## Proteins in crude ribosome preparations from wild-type Escherichia coli (1 to 328 of 656)

Crude ribosomes were isolated from wild-type Escherichia coli and their proteins identified and quantified by label-free mass spectrometry. Crude ribosome preparations contain ribosomes together with translation factors and other proteins that bind or co-sediment with them. The study concerns YchF, a ribosome-binding ATPase that interacts with the (p)ppGpp synthetase RelA.

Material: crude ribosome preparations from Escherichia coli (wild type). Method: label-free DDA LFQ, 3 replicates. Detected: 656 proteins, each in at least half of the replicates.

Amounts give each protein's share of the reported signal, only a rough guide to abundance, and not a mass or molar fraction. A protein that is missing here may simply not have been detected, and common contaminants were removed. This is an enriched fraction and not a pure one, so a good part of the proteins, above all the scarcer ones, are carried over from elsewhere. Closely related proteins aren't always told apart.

1. rplL – Large ribosomal subunit protein bL12: 56000 ppm
2. rpsC – Small ribosomal subunit protein uS3: 39000 ppm
3. rplJ – Large ribosomal subunit protein uL10: 27000 ppm
4. rplA – Large ribosomal subunit protein uL1: 27000 ppm
5. rplD – Large ribosomal subunit protein uL4: 26000 ppm
6. rplO – Large ribosomal subunit protein uL15: 25000 ppm
7. rplK – Large ribosomal subunit protein uL11: 23000 ppm
8. rpsD – Small ribosomal subunit protein uS4: 22000 ppm
9. rplI – Large ribosomal subunit protein bL9: 22000 ppm
10. rpsG – Small ribosomal subunit protein uS7: 22000 ppm
11. rplF – Large ribosomal subunit protein uL6: 22000 ppm
12. rpsK – Small ribosomal subunit protein uS11: 22000 ppm
13. rplC – Large ribosomal subunit protein uL3: 22000 ppm
14. rplU – Large ribosomal subunit protein bL21: 22000 ppm
15. rplQ – Large ribosomal subunit protein bL17: 21000 ppm
16. rpsJ – Small ribosomal subunit protein uS10: 21000 ppm
17. rplE – Large ribosomal subunit protein uL5: 21000 ppm
18. rpsB – Small ribosomal subunit protein uS2: 20000 ppm
19. rpsE – Small ribosomal subunit protein uS5: 17000 ppm
20. rplX – Large ribosomal subunit protein uL24: 16000 ppm
21. rpsM – Small ribosomal subunit protein uS13: 16000 ppm
22. rpsI – Small ribosomal subunit protein uS9: 15000 ppm
23. rpsA – Small ribosomal subunit protein bS1: 15000 ppm, usual location: cytoplasm
24. rpmB – Large ribosomal subunit protein bL28: 15000 ppm
25. rplP – Large ribosomal subunit protein uL16: 14000 ppm
26. rplS – Large ribosomal subunit protein bL19: 14000 ppm
27. rplT – Large ribosomal subunit protein bL20: 14000 ppm
28. tufB/tufA – Elongation factor Tu 2: 13000 ppm, usual location: cytoplasm and cell inner membrane
29. rplM – Large ribosomal subunit protein uL13: 13000 ppm
30. rpsF – Small ribosomal subunit protein bS6: 13000 ppm
31. rpsL – Small ribosomal subunit protein uS12: 13000 ppm
32. tig – Trigger factor: 13000 ppm, usual location: cytoplasm
33. rpsO – Small ribosomal subunit protein uS15: 13000 ppm
34. rplB – Large ribosomal subunit protein uL2: 12000 ppm
35. rpsS – Small ribosomal subunit protein uS19: 12000 ppm
36. rpsU – Small ribosomal subunit protein bS21: 12000 ppm
37. rpsR – Small ribosomal subunit protein bS18: 12000 ppm
38. rpmD – Large ribosomal subunit protein uL30: 11000 ppm
39. rplV – Large ribosomal subunit protein uL22: 9700 ppm
40. rpmH – Large ribosomal subunit protein bL34: 8400 ppm
41. rpsT – Small ribosomal subunit protein bS20: 8300 ppm
42. cspC – Cold shock-like protein CspC: 7500 ppm, usual location: cytoplasm
43. hupA – DNA-binding protein HU-alpha: 6900 ppm, usual location: cytoplasm and nucleoid
44. rplN – Large ribosomal subunit protein uL14: 6700 ppm
45. rpsP – Small ribosomal subunit protein bS16: 6500 ppm
46. rpmC – Large ribosomal subunit protein uL29: 5600 ppm
47. cspE – Cold shock-like protein CspE: 5500 ppm, usual location: cytoplasm
48. rpsH – Small ribosomal subunit protein uS8: 5200 ppm
49. era – GTPase Era: 5100 ppm, usual location: cytoplasm and cell inner membrane
50. rpmG – Large ribosomal subunit protein bL33: 5000 ppm
51. rplY – Large ribosomal subunit protein bL25: 4900 ppm
52. adhE – Bifunctional aldehyde-alcohol dehydrogenase AdhE: 4700 ppm
53. rpsN – Small ribosomal subunit protein uS14: 4300 ppm
54. infC – Translation initiation factor IF-3: 4200 ppm, usual location: cytoplasm
55. cspG – Cold shock-like protein CspG: 3900 ppm, usual location: cytoplasm
56. cspA – Cold shock protein CspA: 3700 ppm, usual location: cytoplasm
57. aceE – Pyruvate dehydrogenase E1 component: 3700 ppm
58. fusA – Elongation factor G: 3700 ppm, usual location: cytoplasm
59. rpmE – Large ribosomal subunit protein bL31: 3600 ppm
60. gapA – Glyceraldehyde-3-phosphate dehydrogenase A: 3400 ppm, usual location: cytoplasm
61. rpmF – Large ribosomal subunit protein bL32: 3100 ppm
62. groEL – Chaperonin GroEL: 2900 ppm, usual location: cytoplasm
63. frr – Ribosome-recycling factor: 2800 ppm, usual location: cytoplasm
64. ftnA – Bacterial non-heme ferritin: 2600 ppm, usual location: cytoplasm
65. rpmA – Large ribosomal subunit protein bL27: 2600 ppm
66. aceF – Dihydrolipoyllysine-residue acetyltransferase component of pyruvate dehydrogenase complex: 2500 ppm
67. pgk – Phosphoglycerate kinase: 2100 ppm, usual location: cytoplasm
68. lysS – Lysine--tRNA ligase: 2000 ppm, usual location: cytoplasm
69. acpP – Acyl carrier protein: 2000 ppm, usual location: cytoplasm
70. pflB – Formate acetyltransferase 1: 2000 ppm, usual location: cytoplasm
71. dps – DNA protection during starvation protein: 2000 ppm, usual location: cytoplasm and nucleoid
72. infB – Translation initiation factor IF-2: 1900 ppm, usual location: cytoplasm
73. jayE – Putative protein JayE: 1900 ppm, seen in 2 of 3
74. hns – DNA-binding protein H-NS: 1800 ppm, usual location: cytoplasm and nucleoid
75. raiA – Ribosome-associated inhibitor A: 1600 ppm
76. skp – Chaperone protein Skp: 1600 ppm, usual location: periplasm
77. ompA – Outer membrane protein A: 1600 ppm, usual location: cell outer membrane
78. putA – Bifunctional protein PutA: 1600 ppm
79. prs – Ribose-phosphate pyrophosphokinase: 1600 ppm, usual location: cytoplasm
80. proQ – RNA chaperone ProQ: 1500 ppm, usual location: cytoplasm
81. yjhU – Uncharacterized transcriptional regulator YjhU: 1500 ppm
82. lpdA – Dihydrolipoyl dehydrogenase: 1400 ppm, usual location: cytoplasm and cell inner membrane
83. rnc – Ribonuclease 3: 1400 ppm, usual location: cytoplasm
84. gntR – HTH-type transcriptional regulator GntR: 1300 ppm
85. lpp – Major outer membrane lipoprotein Lpp: 1200 ppm, usual location: cell outer membrane and secreted
86. aroK – Shikimate kinase 1: 1200 ppm, usual location: cytoplasm
87. rnb – Exoribonuclease 2: 1200 ppm, usual location: cytoplasm
88. eno – Enolase: 1100 ppm, usual location: cytoplasm and cytoskeleton
89. darP – Dual-action ribosomal maturation protein DarP: 1100 ppm, usual location: cytoplasm
90. infA – Translation initiation factor IF-1: 1000 ppm, usual location: cytoplasm
91. crp – DNA-binding transcriptional dual regulator CRP: 1000 ppm
92. grcA – Autonomous glycyl radical cofactor: 990 ppm
93. fabB – 3-oxoacyl-[acyl-carrier-protein] synthase 1: 970 ppm, usual location: cytoplasm
94. tsf – Elongation factor Ts: 950 ppm, usual location: cytoplasm
95. purB – Adenylosuccinate lyase: 950 ppm
96. gmhA – Phosphoheptose isomerase: 910 ppm, usual location: cytoplasm
97. rimM – Ribosome maturation factor RimM: 910 ppm, usual location: cytoplasm
98. rpoB – DNA-directed RNA polymerase subunit beta: 840 ppm
99. deaD – ATP-dependent RNA helicase DeaD: 830 ppm, usual location: cytoplasm
100. rbfA – 30S ribosome-binding factor: 820 ppm, usual location: cytoplasm
101. accA – Acetyl-coenzyme A carboxylase carboxyl transferase subunit alpha: 810 ppm, usual location: cytoplasm
102. lysU – Lysine--tRNA ligase, heat inducible: 790 ppm, usual location: cytoplasm
103. parC – DNA topoisomerase 4 subunit A: 730 ppm, usual location: cell membrane
104. fbaA – Fructose-bisphosphate aldolase class 2: 730 ppm
105. glnA – Glutamine synthetase: 720 ppm, usual location: cytoplasm
106. ispG – 4-hydroxy-3-methylbut-2-en-1-yl diphosphate synthase (flavodoxin): 720 ppm
107. atpA – ATP synthase subunit alpha: 700 ppm, usual location: cell inner membrane
108. mdoG – Glucans biosynthesis protein G: 700 ppm, usual location: periplasm
109. arcA – Aerobic respiration control protein ArcA: 690 ppm, usual location: cytoplasm
110. dnaK – Chaperone protein DnaK: 680 ppm, usual location: cytoplasm and cell inner membrane
111. def – Peptide deformylase: 670 ppm
112. fabG – 3-oxoacyl-[acyl-carrier-protein] reductase FabG: 660 ppm
113. rpoC – DNA-directed RNA polymerase subunit beta': 660 ppm
114. tyrR – HTH-type transcriptional regulatory protein TyrR: 650 ppm, usual location: cytoplasm
115. glmM – Phosphoglucosamine mutase: 630 ppm
116. rpoA – DNA-directed RNA polymerase subunit alpha: 630 ppm
117. pepA – Cytosol aminopeptidase: 620 ppm
118. sucB – Dihydrolipoyllysine-residue succinyltransferase component of 2-oxoglutarate dehydrogenase complex: 610 ppm
119. iscS – Cysteine desulfurase IscS: 590 ppm, usual location: cytoplasm
120. atpD – ATP synthase subunit beta: 570 ppm, usual location: cell inner membrane
121. cspB – Cold shock-like protein CspB: 570 ppm, usual location: cytoplasm
122. rraB – Regulator of ribonuclease activity B: 560 ppm, usual location: cytoplasm
123. fabI – Enoyl-[acyl-carrier-protein] reductase [NADH] FabI: 560 ppm
124. engB – Probable GTP-binding protein EngB: 560 ppm
125. fabA – 3-hydroxydecanoyl-[acyl-carrier-protein] dehydratase: 550 ppm, usual location: cytoplasm
126. suhB – Nus factor SuhB: 540 ppm, usual location: cytoplasm
127. groES – Co-chaperonin GroES: 530 ppm, usual location: cytoplasm
128. yajQ – Nucleotide-binding protein YajQ: 520 ppm
129. mfd – Transcription-repair-coupling factor: 510 ppm, usual location: cytoplasm
130. relA – GTP pyrophosphokinase: 510 ppm
131. pnp – Polyribonucleotide nucleotidyltransferase: 500 ppm, usual location: cytoplasm
132. rluB – Ribosomal large subunit pseudouridine synthase B: 500 ppm
133. rhlB – ATP-dependent RNA helicase RhlB: 490 ppm, usual location: cytoplasm
134. ychF – Ribosome-binding ATPase YchF: 490 ppm
135. obgE – GTPase ObgE/CgtA: 450 ppm, usual location: cytoplasm
136. gnd – 6-phosphogluconate dehydrogenase, decarboxylating: 450 ppm
137. ridA – 2-iminobutanoate/2-iminopropanoate deaminase: 450 ppm, usual location: cytoplasm
138. degP – Periplasmic serine endoprotease DegP: 450 ppm, usual location: cell inner membrane
139. glgA – Glycogen synthase: 440 ppm
140. smpB – SsrA-binding protein: 430 ppm, usual location: cytoplasm
141. zapB – Cell division protein ZapB: 430 ppm, usual location: cytoplasm
142. ihfA – Integration host factor subunit alpha: 430 ppm, usual location: cytoplasm and nucleoid
143. hupB – DNA-binding protein HU-beta: 430 ppm
144. maeA – NAD-dependent malic enzyme: 430 ppm
145. fis – DNA-binding protein Fis: 420 ppm, usual location: cytoplasm and nucleoid
146. crr – PTS system glucose-specific EIIA component: 420 ppm, usual location: cytoplasm
147. rsmC – Ribosomal RNA small subunit methyltransferase C: 410 ppm, usual location: cytoplasm
148. asnS – Asparagine--tRNA ligase: 410 ppm, usual location: cytoplasm
149. yfiF – Uncharacterized tRNA/rRNA methyltransferase YfiF: 410 ppm
150. fabF – 3-oxoacyl-[acyl-carrier-protein] synthase 2: 370 ppm
151. clpB – Chaperone protein ClpB: 370 ppm, usual location: cytoplasm
152. upp – Uracil phosphoribosyltransferase: 370 ppm
153. guaB – Inosine-5'-monophosphate dehydrogenase: 370 ppm
154. srmB – ATP-dependent RNA helicase SrmB: 370 ppm, usual location: cytoplasm
155. stpA – DNA-binding protein StpA: 370 ppm, usual location: cytoplasm and nucleoid
156. aceA – Isocitrate lyase: 360 ppm
157. yihI – Der GTPase-activating protein YihI: 360 ppm
158. yhgF – Protein YhgF: 360 ppm
159. rsmH – Ribosomal RNA small subunit methyltransferase H: 360 ppm, usual location: cytoplasm
160. rlmI – Ribosomal RNA large subunit methyltransferase I: 360 ppm, usual location: cytoplasm
161. rsmA – Ribosomal RNA small subunit methyltransferase A: 340 ppm, usual location: cytoplasm
162. leuS – Leucine--tRNA ligase: 340 ppm, usual location: cytoplasm
163. nusA – Transcription termination/antitermination protein NusA: 330 ppm, usual location: cytoplasm
164. malP – Maltodextrin phosphorylase: 330 ppm
165. serS – Serine--tRNA ligase: 320 ppm, usual location: cytoplasm
166. rsuA – Ribosomal small subunit pseudouridine synthase A: 320 ppm
167. pykF – Pyruvate kinase I: 320 ppm
168. glyA – Serine hydroxymethyltransferase: 310 ppm, usual location: cytoplasm
169. purA – Adenylosuccinate synthetase: 310 ppm, usual location: cytoplasm
170. accC – Biotin carboxylase: 310 ppm
171. bcp – Peroxiredoxin Bcp: 300 ppm
172. pepT – Peptidase T: 300 ppm, usual location: cytoplasm
173. glyS – Glycine--tRNA ligase beta subunit: 300 ppm, usual location: cytoplasm
174. rne – Ribonuclease E: 300 ppm, usual location: cytoplasm and cell inner membrane
175. ydgH – Protein YdgH: 300 ppm
176. ygiF – Inorganic triphosphatase: 300 ppm
177. yqjD – Uncharacterized protein YqjD: 290 ppm, usual location: cell inner membrane
178. efp – Elongation factor P: 290 ppm, usual location: cytoplasm
179. yncE – Uncharacterized protein YncE: 290 ppm
180. accD – Acetyl-coenzyme A carboxylase carboxyl transferase subunit beta: 290 ppm, usual location: cytoplasm
181. rnr – Ribonuclease R: 280 ppm, usual location: cytoplasm
182. ptsI – Phosphoenolpyruvate-protein phosphotransferase: 280 ppm, usual location: cytoplasm
183. ppa – Inorganic pyrophosphatase: 280 ppm, usual location: cytoplasm
184. pta – Phosphate acetyltransferase: 280 ppm, usual location: cytoplasm
185. aspA – Aspartate ammonia-lyase: 280 ppm
186. rluC – Ribosomal large subunit pseudouridine synthase C: 280 ppm
187. nusG – Transcription termination/antitermination protein NusG: 270 ppm
188. ahpC – Alkyl hydroperoxide reductase C: 270 ppm, usual location: cytoplasm
189. tpiA – Triosephosphate isomerase: 270 ppm, usual location: cytoplasm
190. gnsB – Protein GnsB: 270 ppm
191. ybeZ – PhoH-like protein: 270 ppm, usual location: cytoplasm
192. secB – Protein-export protein SecB: 270 ppm, usual location: cytoplasm
193. mscS – Small-conductance mechanosensitive channel: 260 ppm, usual location: cell inner membrane
194. rhlE – ATP-dependent RNA helicase RhlE: 260 ppm, usual location: cytoplasm
195. trmB – tRNA (guanine-N(7)-)-methyltransferase: 260 ppm
196. rho – Transcription termination factor Rho: 260 ppm
197. ybcJ – Putative RNA-binding protein YbcJ: 250 ppm
198. pyrG – CTP synthase: 240 ppm, usual location: cytoplasm
199. nusB – Transcription antitermination protein NusB: 240 ppm
200. prfB – Peptide chain release factor RF2: 240 ppm, usual location: cytoplasm
201. tpx – Thiol peroxidase: 240 ppm, usual location: periplasm and cytoplasm
202. yibL – Uncharacterized protein YibL: 240 ppm, usual location: cytoplasm
203. yggL – Uncharacterized protein YggL: 230 ppm
204. yfbU – UPF0304 protein YfbU: 230 ppm
205. secA – Protein translocase subunit SecA: 230 ppm, usual location: cell inner membrane and cytoplasm
206. alaS – Alanine--tRNA ligase: 230 ppm, usual location: cytoplasm
207. gpmI – 2,3-bisphosphoglycerate-independent phosphoglycerate mutase: 230 ppm
208. ndh – Type II NADH:quinone oxidoreductase: 230 ppm, usual location: cell inner membrane
209. udp – Uridine phosphorylase: 230 ppm, usual location: cytoplasm
210. rplR – Large ribosomal subunit protein uL18: 230 ppm
211. rlmN – Dual-specificity RNA methyltransferase RlmN: 230 ppm, usual location: cytoplasm
212. secD – Protein translocase subunit SecD: 230 ppm, usual location: cell inner membrane
213. ptsG – PTS system glucose-specific EIICB component: 230 ppm, usual location: cell inner membrane
214. yciO – Uncharacterized protein YciO: 230 ppm
215. gadB/gadA – Glutamate decarboxylase beta: 230 ppm, usual location: cytoplasm and membrane
216. elaB – Protein ElaB: 230 ppm, usual location: cell inner membrane
217. truB – tRNA pseudouridine synthase B: 220 ppm
218. rlmF – Ribosomal RNA large subunit methyltransferase F: 220 ppm, usual location: cytoplasm
219. clpP – ATP-dependent Clp protease proteolytic subunit: 220 ppm, usual location: cytoplasm
220. secG – Protein-export membrane protein SecG: 220 ppm, usual location: cell inner membrane
221. rnpA – Ribonuclease P protein component: 210 ppm
222. katG – Catalase-peroxidase: 210 ppm
223. deoD – Purine nucleoside phosphorylase DeoD-type: 210 ppm
224. tktA – Transketolase 1: 210 ppm
225. yebC – Probable transcriptional regulatory protein YebC: 210 ppm, usual location: cytoplasm
226. cydA – Cytochrome bd-I ubiquinol oxidase subunit 1: 210 ppm, usual location: cell inner membrane
227. gpmA – 2,3-bisphosphoglycerate-dependent phosphoglycerate mutase: 210 ppm
228. pheT – Phenylalanine--tRNA ligase beta subunit: 210 ppm, usual location: cytoplasm
229. bipA – Large ribosomal subunit assembly factor BipA: 210 ppm, usual location: cytoplasm
230. guaA – GMP synthase [glutamine-hydrolyzing]: 200 ppm
231. moaB – Molybdenum cofactor biosynthesis protein B: 200 ppm
232. pcnB – Poly(A) polymerase I: 200 ppm, usual location: cytoplasm and cell inner membrane
233. adk – Adenylate kinase: 200 ppm, usual location: cytoplasm
234. gatY – D-tagatose-1,6-bisphosphate aldolase subunit GatY: 200 ppm
235. tyrS – Tyrosine--tRNA ligase: 200 ppm, usual location: cytoplasm
236. pheS – Phenylalanine--tRNA ligase alpha subunit: 200 ppm, usual location: cytoplasm
237. rlmE – Ribosomal RNA large subunit methyltransferase E: 200 ppm, usual location: cytoplasm
238. talB – Transaldolase B: 190 ppm, usual location: cytoplasm
239. fabH – Beta-ketoacyl-[acyl-carrier-protein] synthase III: 190 ppm, usual location: cytoplasm
240. yceD – Large ribosomal RNA subunit accumulation protein YceD: 190 ppm
241. grxD – Glutaredoxin 4: 190 ppm, usual location: cytoplasm
242. rlmL – Ribosomal RNA large subunit methyltransferase K/L: 190 ppm, usual location: cytoplasm
243. map – Methionine aminopeptidase: 190 ppm
244. dapD – 2,3,4,5-tetrahydropyridine-2,6-dicarboxylate N-succinyltransferase: 190 ppm, usual location: cytoplasm
245. trpS – Tryptophan--tRNA ligase: 190 ppm, usual location: cytoplasm
246. atpF – ATP synthase subunit b: 190 ppm, usual location: cell inner membrane
247. clpA – ATP-dependent Clp protease ATP-binding subunit ClpA: 190 ppm
248. fur – Ferric uptake regulation protein: 190 ppm, seen in 2 of 3, usual location: cytoplasm
249. rsfS – Ribosomal silencing factor RsfS: 190 ppm, usual location: cytoplasm
250. hpf – Ribosome hibernation promoting factor: 180 ppm
251. manX – PTS system mannose-specific EIIAB component: 180 ppm, usual location: cytoplasm and cell inner membrane
252. glpD – Aerobic glycerol-3-phosphate dehydrogenase: 180 ppm, usual location: cytoplasm
253. hflX – GTPase HflX: 180 ppm, usual location: cytoplasm
254. ppiB – Peptidyl-prolyl cis-trans isomerase B: 180 ppm, usual location: cytoplasm
255. oppA – Periplasmic oligopeptide-binding protein OppA: 180 ppm, usual location: periplasm
256. aspS – Aspartate--tRNA ligase: 180 ppm, usual location: cytoplasm
257. pfkA – ATP-dependent 6-phosphofructokinase isozyme 1: 180 ppm, usual location: cytoplasm
258. sra – Stationary-phase-induced ribosome-associated protein: 170 ppm, usual location: cytoplasm
259. pssA – CDP-diacylglycerol--serine O-phosphatidyltransferase PssA: 170 ppm, usual location: cytoplasm and cell inner membrane
260. fkpA – FKBP-type peptidyl-prolyl cis-trans isomerase FkpA: 170 ppm, usual location: periplasm
261. secY – Protein translocase subunit SecY: 170 ppm, usual location: cell inner membrane
262. grpE – Protein GrpE: 170 ppm, usual location: cytoplasm
263. lldD – L-lactate dehydrogenase: 170 ppm, seen in 2 of 3, usual location: cell inner membrane
264. sspA – Stringent starvation protein A: 170 ppm
265. hisS – Histidine--tRNA ligase: 170 ppm, usual location: cytoplasm
266. rcsB – Transcriptional regulatory protein RcsB: 170 ppm
267. rlmJ – Ribosomal RNA large subunit methyltransferase J: 170 ppm
268. prfC – Peptide chain release factor RF3: 170 ppm, usual location: cytoplasm
269. ydfZ – Putative selenoprotein YdfZ: 170 ppm
270. fnr – Fumarate and nitrate reduction regulatory protein: 170 ppm, usual location: cytoplasm
271. proV – Glycine betaine/proline betaine transport system ATP-binding protein ProV: 170 ppm, usual location: cell inner membrane
272. lpxA – Acyl-[acyl-carrier-protein]--UDP-N-acetylglucosamine O-acyltransferase: 160 ppm, usual location: cytoplasm
273. cysK – Cysteine synthase A: 160 ppm
274. fabZ – 3-hydroxyacyl-[acyl-carrier-protein] dehydratase FabZ: 160 ppm, usual location: cytoplasm
275. hldD – ADP-L-glycero-D-manno-heptose-6-epimerase: 160 ppm
276. pgi – Glucose-6-phosphate isomerase: 160 ppm, usual location: cytoplasm
277. pykA – Pyruvate kinase II: 160 ppm
278. gyrA – DNA gyrase subunit A: 160 ppm, usual location: cytoplasm
279. dnaJ – Chaperone protein DnaJ: 160 ppm, usual location: cytoplasm
280. glgB – 1,4-alpha-glucan branching enzyme GlgB: 160 ppm
281. cnoX – Chaperedoxin: 160 ppm
282. ftsZ – Cell division protein FtsZ: 150 ppm, usual location: cytoplasm
283. fklB – FKBP-type 22 kDa peptidyl-prolyl cis-trans isomerase: 150 ppm, usual location: cytoplasm and periplasm
284. rluD – Ribosomal large subunit pseudouridine synthase D: 150 ppm, usual location: cytoplasm
285. htpG – Chaperone protein HtpG: 150 ppm, usual location: cytoplasm and cell inner membrane
286. atpG – ATP synthase gamma chain: 150 ppm, usual location: cell inner membrane
287. yecF – Uncharacterized protein YecF: 150 ppm
288. kbl – 2-amino-3-ketobutyrate coenzyme A ligase: 150 ppm
289. yibN – Uncharacterized protein YibN: 150 ppm
290. sucA – 2-oxoglutarate dehydrogenase E1 component: 150 ppm
291. gltX – Glutamate--tRNA ligase: 140 ppm, usual location: cytoplasm
292. recA – Protein RecA: 140 ppm, usual location: cytoplasm
293. sodB – Superoxide dismutase [Fe]: 140 ppm
294. bfr – Bacterioferritin: 140 ppm
295. iscU – Iron-sulfur cluster assembly scaffold protein IscU: 140 ppm
296. metG – Methionine--tRNA ligase: 140 ppm, usual location: cytoplasm
297. yeeN – Probable transcriptional regulatory protein YeeN: 140 ppm, usual location: cytoplasm
298. thiI – tRNA sulfurtransferase: 140 ppm, usual location: cytoplasm
299. glmU – Bifunctional protein GlmU: 140 ppm, usual location: cytoplasm
300. ftsH – ATP-dependent zinc metalloprotease FtsH: 140 ppm, usual location: cell inner membrane
301. selB – Selenocysteine-specific elongation factor: 140 ppm, usual location: cytoplasm
302. nuoG – NADH-quinone oxidoreductase subunit G: 140 ppm, usual location: cytoplasm and cell inner membrane
303. erpA – Iron-sulfur cluster insertion protein ErpA: 140 ppm
304. manY – PTS system mannose-specific EIIC component: 140 ppm, usual location: cell inner membrane
305. rlmG – Ribosomal RNA large subunit methyltransferase G: 130 ppm, usual location: cytoplasm
306. galU – UTP--glucose-1-phosphate uridylyltransferase: 130 ppm
307. ileS – Isoleucine--tRNA ligase: 130 ppm, usual location: cytoplasm
308. trxA – Thioredoxin 1: 130 ppm
309. accB – Biotin carboxyl carrier protein of acetyl-CoA carboxylase: 130 ppm
310. tcyP – L-cystine transporter TcyP: 130 ppm, usual location: cell inner membrane
311. clpX – ATP-dependent Clp protease ATP-binding subunit ClpX: 130 ppm
312. minD – Septum site-determining protein MinD: 130 ppm, usual location: cell inner membrane
313. rlmB – 23S rRNA (guanosine-2'-O-)-methyltransferase RlmB: 130 ppm, usual location: cytoplasm
314. hflK – Modulator of FtsH protease HflK: 130 ppm, usual location: cell inner membrane
315. nuoC – NADH-quinone oxidoreductase subunit C/D: 130 ppm, usual location: cytoplasm and cell inner membrane
316. icd – Isocitrate dehydrogenase [NADP]: 130 ppm
317. der – GTPase Der: 130 ppm
318. pth – Peptidyl-tRNA hydrolase: 130 ppm, usual location: cytoplasm
319. thrS – Threonine--tRNA ligase: 130 ppm, usual location: cytoplasm
320. rna – Ribonuclease I: 130 ppm, usual location: periplasm and cytoplasm
321. rsmB – Ribosomal RNA small subunit methyltransferase B: 120 ppm, usual location: cytoplasm
322. tgt – Queuine tRNA-ribosyltransferase: 120 ppm
323. sdaB – L-serine dehydratase 2: 120 ppm
324. yjaG – Uncharacterized protein YjaG: 120 ppm
325. zapG – Z-ring associated protein G: 120 ppm, usual location: cell inner membrane
326. truD – tRNA pseudouridine synthase D: 120 ppm
327. glnS – Glutamine--tRNA ligase: 120 ppm, usual location: cytoplasm
328. lon – Lon protease: 120 ppm, usual location: cytoplasm

Proteins of both ribosomal subunits fill the top of the list, led by bL12, which is present in several copies per large subunit. Elongation factor Tu, trigger factor and the assembly GTPase Era also rank high, as expected for ribosome-associated factors. Nucleic acid-binding proteins such as the cold shock proteins CspC and CspE and the nucleoid protein HU-alpha also co-purify in this crude fraction.